== PSMD1 (26S proteasome non-ATPase regulatory subunit 1), Bos taurus ==

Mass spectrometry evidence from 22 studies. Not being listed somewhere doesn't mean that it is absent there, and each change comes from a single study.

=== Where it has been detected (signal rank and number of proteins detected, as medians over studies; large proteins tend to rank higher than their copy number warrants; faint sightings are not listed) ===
rumen epithelium | rank 200 of 3000 (1 study)
MDBK cells | rank 200 of 3100 (1 study)
MDBK cells (Bos taurus with Caprine alphaherpesvirus 1) | rank 210 of 3100 (1 study)
arcuate nucleus | rank 270 of 4300 (1 study)
kidney | rank 480 of 5200 (1 study)
anterior pituitary | rank 420 of 3800 (1 study)
8-12 cell embryo | rank 330 of 1600 (1 study)
blastocyst | rank 410 of 2200 (2 studies, 330 to 490)
corpus luteum | rank 380 of 1700 (1 study)
testis | rank 640 of 4400 (1 study)
granulosa cells | rank 700 of 4100 (1 study)
submandibular gland | rank 620 of 3100 (1 study)
myoblasts | rank 780 of 4800 (1 study)
4-6 cell embryo | rank 490 of 1600 (1 study)
endometrial epithelial cells | rank 510 of 1700 (1 study)
cumulus cells | rank 780 of 2100 (1 study)
embryo | rank 790 of 1700 (1 study)
skeletal muscle | rank 650 of 940 (1 study)
milk somatic cells | rank 900 of 1500 (1 study)
sperm | rank 1300 of 2100 (2 studies, 1100 to 1500)

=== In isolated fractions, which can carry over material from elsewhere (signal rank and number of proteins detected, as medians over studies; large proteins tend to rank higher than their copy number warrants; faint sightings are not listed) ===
BL20 cells, extracellular vesicles (Bos taurus with Theileria annulata) | rank 240 of 810 (1 study)

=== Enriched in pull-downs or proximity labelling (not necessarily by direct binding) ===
immunoprecipitates from bovine testis | MCP21 (anti-alpha2) pull-down vs OX8 control antibody pull-down | 4.5x (n=4)

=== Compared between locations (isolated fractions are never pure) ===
insoluble fraction of lens cortex fiber cells from bovine lenses | outer cortex region 2 vs inner cortex | 1.9x higher (n=4)